== Proteins preserved in ancient human dental calculus from archaeological sites in Armenia ==

Dental calculus is dental plaque that mineralised on the teeth during life. It traps proteins from oral bacteria, from the host's gum and immune defences, and sometimes from food. Here, calculus was taken from people buried at archaeological sites in Armenia, dating from the Late Neolithic to the Middle Ages. It was analysed to look for milk proteins such as beta-lactoglobulin and casein as direct evidence of dairy consumption.

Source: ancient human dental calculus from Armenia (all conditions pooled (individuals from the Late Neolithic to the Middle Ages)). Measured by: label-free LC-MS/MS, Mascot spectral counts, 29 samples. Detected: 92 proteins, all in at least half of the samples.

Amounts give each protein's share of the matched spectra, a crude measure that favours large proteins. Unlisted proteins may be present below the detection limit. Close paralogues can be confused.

  SERPINA1 (Alpha-1-antitrypsin) [P01009] from Homo sapiens	10%
  MPO (Myeloperoxidase) [P05164] from Homo sapiens	9.6%
  GAPD (Glyceraldehyde-3-phosphate dehydrogenase) [Q9N655] from Mastigamoeba balamuthi	5.6%, found in 28 of 29
  S100A9 (Protein S100-A9) [P06702] from Homo sapiens	5%, found in 28 of 29
  SERPINC1 (Antithrombin-III) [Q5R5A3] from Pongo abelii	5%, found in 22 of 29
  S100A8 (Protein S100-A8) [P05109] from Homo sapiens	3.4%
  gap (Glyceraldehyde-3-phosphate dehydrogenase) [Q59906] from Streptococcus dysgalactiae	2.3%, found in 26 of 29
  COL1A2 (Collagen alpha-2(I) chain) [P08123] from Homo sapiens	2.3%, found in 20 of 29
  COL1A1 (Collagen alpha-1(I) chain) [C0HJN7] from Tapirus terrestris	2%, found in 16 of 29
  tuf (Elongation factor Tu) [C5CC66] from Micrococcus luteus	1.8%, found in 24 of 29
  SERPINA3 (Alpha-1-antichymotrypsin) [P01011] from Homo sapiens	1.8%, found in 23 of 29
  C3 (Complement C3) [P01024] from Homo sapiens	1.6%, found in 25 of 29
  ugpC (sn-glycerol-3-phosphate ABC transporter ATP-binding protein UgpC) [A0A4Q7DTB8] from Lactococcus sp. S-13	1.6%, found in 19 of 29
  eno (Enolase) [B0K6X6] from Thermoanaerobacter sp.	1.5%, found in 23 of 29
  eno (Enolase) [Q6NI61] from Corynebacterium diphtheriae	1.4%, found in 27 of 29
  DEFA1 (Neutrophil defensin 1) [Q5G863] from Pan troglodytes	1.3%, found in 22 of 29
  PGLYRP1 (Peptidoglycan recognition protein 1) [O75594] from Homo sapiens	1.3%, found in 27 of 29
  eno (Enolase) [C5C093] from Beutenbergia cavernae	1.1%, found in 25 of 29
  pgk (Phosphoglycerate kinase) [C5BV35] from Beutenbergia cavernae	1%, found in 23 of 29
  tpa (Taurine--pyruvate aminotransferase) [E5Y945] from Bilophila wadsworthia	0.97%, found in 21 of 29
  mdh (Malate dehydrogenase) [A1SMP3] from Nocardioides sp.	0.84%, found in 19 of 29
  eno (Enolase) [A3CMA7] from Streptococcus sanguinis	0.83%, found in 24 of 29
  RETN (Resistin) [Q9HD89] from Homo sapiens	0.81%, found in 26 of 29
  rpsA (Small ribosomal subunit protein bS1) [A0QYY6] from Mycolicibacterium smegmatis	0.8%, found in 23 of 29
  SERPINB1 (Leukocyte elastase inhibitor) [P30740] from Homo sapiens	0.74%, found in 21 of 29
  PRTN3 (Myeloblastin) [P24158] from Homo sapiens	0.67%, found in 25 of 29
  gpmA (2,3-bisphosphoglycerate-dependent phosphoglycerate mutase) [Q4JSW4] from Corynebacterium jeikeium	0.63%, found in 25 of 29
  AZU1 (Azurocidin) [P20160] from Homo sapiens	0.61%, found in 26 of 29
  RNASE3 (Eosinophil cationic protein) [P12724] from Homo sapiens	0.58%, found in 22 of 29
  pgi (Glucose-6-phosphate isomerase) [Q6A5X5] from Cutibacterium acnes	0.57%, found in 18 of 29
  LTF ((Fragment)) [E7EQB2] from Homo sapiens	0.55%, found in 23 of 29
  PIP (Prolactin-inducible protein) [P12273] from Homo sapiens	0.53%, found in 18 of 29
  pgk (Phosphoglycerate kinase) [Q6A9J3] from Cutibacterium acnes	0.52%, found in 20 of 29
  COL1A1 (Collagen alpha-1(I) chain) [P02452] from Homo sapiens	0.49%, found in 15 of 29
  mdh (Malate dehydrogenase) [Q6A6Z5] from Cutibacterium acnes	0.49%, found in 22 of 29
  gap (Glyceraldehyde-3-phosphate dehydrogenase) [A0A2K8YZF3] from Spirosoma pollinicola	0.48%, found in 22 of 29
  rpoC (DNA-directed RNA polymerase subunit beta') [Q6A6K7] from Cutibacterium acnes	0.47%, found in 20 of 29
  groEL2 (Chaperonin GroEL 2) [A4QHB7] from Corynebacterium glutamicum	0.47%, found in 17 of 29
  fda (Fructose-bisphosphate aldolase class 1) [A5IW31] from Staphylococcus aureus	0.45%, found in 24 of 29
  pckG (Phosphoenolpyruvate carboxykinase [GTP]) [C4LGT5] from Corynebacterium kroppenstedtii	0.44%, found in 23 of 29
  tuf1 (Elongation factor Tu) [A1KB29] from Azoarcus sp.	0.42%, found in 16 of 29
  groEL2 (Chaperonin GroEL 2) [Q1D2S1] from Myxococcus xanthus	0.42%, found in 23 of 29
  gap (Glyceraldehyde-3-phosphate dehydrogenase) [O67161] from Aquifex aeolicus	0.41%, found in 19 of 29
  BPI (Bactericidal permeability-increasing protein) [P17213] from Homo sapiens	0.41%, found in 19 of 29
  mfa1 (Minor fimbrium subunit Mfa1) [P0DOA1] from Porphyromonas gingivalis	0.36%, found in 16 of 29
  glgB (1,4-alpha-glucan branching enzyme GlgB) [Q608L5] from Methylococcus capsulatus	0.34%, found in 15 of 29
  groEL (Chaperonin GroEL) [P69204] from Tropheryma whipplei	0.33%, found in 21 of 29
  ELANE (Neutrophil elastase) [P08246] from Homo sapiens	0.33%, found in 18 of 29
  eno (Enolase) [C4Z1M9] from Lachnospira eligens	0.32%, found in 21 of 29
  IGKC (Immunoglobulin kappa constant) [P01834] from Homo sapiens	0.32%, found in 20 of 29
  rpoA (DNA-directed RNA polymerase subunit alpha) [Q8G3Z3] from Bifidobacterium longum	0.32%, found in 23 of 29
  tuf (Elongation factor Tu) [C5C0J3] from Beutenbergia cavernae	0.32%, found in 19 of 29
  rpsJ (Small ribosomal subunit protein uS10) [C5C0J2] from Beutenbergia cavernae	0.31%, found in 16 of 29
  crt (Short-chain-enoyl-CoA hydratase) [P52046] from Clostridium acetobutylicum	0.3%, found in 18 of 29
  tuf (Elongation factor Tu) [A0A386U1F8] from Mycobacterium paragordonae	0.3%, found in 18 of 29
  tuf (Elongation factor Tu) [A3CP09] from Streptococcus sanguinis	0.3%, found in 17 of 29
  rho1 (Transcription termination factor Rho 1) [P0CH92] from Ehrlichia chaffeensis	0.29%, found in 27 of 29
  tuf (Elongation factor Tu) [O50293] from Aquifex pyrophilus	0.29%, found in 16 of 29
  rpsJ (Small ribosomal subunit protein uS10) [A5CUB4] from Clavibacter michiganensis	0.28%, found in 24 of 29
  dnaK (Chaperone protein DnaK) [A1A3P5] from Bifidobacterium adolescentis	0.26%, found in 16 of 29
  rpsD (Small ribosomal subunit protein uS4) [A5CRZ7] from Clavibacter michiganensis	0.26%, found in 24 of 29
  SERPING1 (Plasma protease C1 inhibitor) [P05155] from Homo sapiens	0.26%, found in 19 of 29
  groEL2 (Chaperonin GroEL 2) [Q6A6W2] from Cutibacterium acnes	0.26%, found in 18 of 29
  P0DOX5 (Immunoglobulin gamma-1 heavy chain) from Homo sapiens	0.24%, found in 19 of 29
  tuf (Elongation factor Tu) [A0JZ88] from Arthrobacter sp.	0.24%, found in 15 of 29
  atpA (ATP synthase subunit alpha) [A1A3C7] from Bifidobacterium adolescentis	0.22%, found in 17 of 29
  fusA (Elongation factor G) [A6W5T4] from Kineococcus radiotolerans	0.22%, found in 17 of 29
  CDA (Cytidine deaminase) [P32320] from Homo sapiens	0.21%, found in 16 of 29
  groES (Co-chaperonin GroES) [Q5Z1G0] from Nocardia farcinica	0.21%, found in 18 of 29
  LCN2 (Neutrophil gelatinase-associated lipocalin) [P80188] from Homo sapiens	0.21%, found in 19 of 29
  tuf (Elongation factor Tu) [Q6A6L7] from Cutibacterium acnes	0.21%, found in 17 of 29
  groEL (Chaperonin GroEL) [C1CZP1] from Deinococcus deserti	0.19%, found in 16 of 29
  leuA (2-isopropylmalate synthase) [Q47RM9] from Thermobifida fusca	0.18%, found in 17 of 29
  SLPI (Antileukoproteinase) [P03973] from Homo sapiens	0.18%, found in 16 of 29
  rplS (Large ribosomal subunit protein bL19) [Q6AEA5] from Leifsonia xyli	0.18%, found in 18 of 29
  eno (Enolase) [B8I4U1] from Ruminiclostridium cellulolyticum	0.17%, found in 17 of 29
  Swol_1934 (Acetyl-CoA acetyltransferase) [Q0AVM3] from Syntrophomonas wolfei	0.17%, found in 16 of 29
  ZG16B (Pancreatic adenocarcinoma up-regulated factor) [Q96DA0] from Homo sapiens	0.17%, found in 18 of 29
  tuf1 (Elongation factor Tu 1) [A3DA74] from Shewanella baltica	0.16%, found in 18 of 29
  thlA (Acetyl-CoA acetyltransferase) [Q18AR0] from Clostridioides difficile	0.16%, found in 16 of 29
  gluD (NAD-specific glutamate dehydrogenase) [P27346] from Clostridioides difficile	0.16%, found in 18 of 29
  atpA (ATP synthase subunit alpha) [A1K1S0] from Acidovorax sp.	0.16%, found in 17 of 29
  aceE (Pyruvate dehydrogenase E1 component) [Q59637] from Pseudomonas aeruginosa	0.15%, found in 16 of 29
  tuf (Elongation factor Tu) [O31298] from Buchnera aphidicola	0.15%, found in 16 of 29
  rpoA (DNA-directed RNA polymerase subunit alpha) [Q6NJ63] from Corynebacterium diphtheriae	0.13%, found in 15 of 29
  rplT (Large ribosomal subunit protein bL20) [Q6ADC9] from Leifsonia xyli	0.13%, found in 17 of 29
  rplK (Large ribosomal subunit protein uL11) [A0JZA3] from Arthrobacter sp.	0.13%, found in 15 of 29
  infA (Translation initiation factor IF-1) [A0PMB2] from Mycobacterium ulcerans	0.12%, found in 15 of 29
  APCS (Serum amyloid P-component) [P02743] from Homo sapiens	0.12%, found in 16 of 29
  ndk (Nucleoside diphosphate kinase) [A1SMD1] from Nocardioides sp.	0.12%, found in 15 of 29
  sat (Sulfate adenylyltransferase) [B8J4A8] from Desulfovibrio desulfuricans	0.11%, found in 15 of 29
  upp (Uracil phosphoribosyltransferase) [B3DPH5] from Bifidobacterium longum	0.11%, found in 17 of 29

The most abundant proteins mix human neutrophil and inflammatory proteins with bacterial housekeeping enzymes and translation factors. The human proteins include myeloperoxidase, S100-A8/A9, defensin 1, azurocidin, myeloblastin and neutrophil elastase, together with the plasma protease inhibitors alpha-1-antitrypsin and antithrombin-III. The bacterial proteins include enolase, glyceraldehyde-3-phosphate dehydrogenase and elongation factor Tu, a combination typical of preserved dental calculus. Several bacterial entries share a gene name because they come from different species, and type I collagen may derive from the underlying tooth or bone rather than from the calculus itself.